## nptna – Neuroplastin a in Danio rerio [A4IGC1]

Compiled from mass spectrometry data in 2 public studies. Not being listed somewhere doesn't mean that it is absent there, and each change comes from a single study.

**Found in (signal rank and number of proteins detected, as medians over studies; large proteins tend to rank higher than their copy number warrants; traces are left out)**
- tectum and habenula	rank 110 of 720 (1 study)
- medulla oblongata	rank 130 of 580 (1 study)
- telencephalon	rank 180 of 700 (1 study)
- eye	rank 1700 of 2700 (1 study)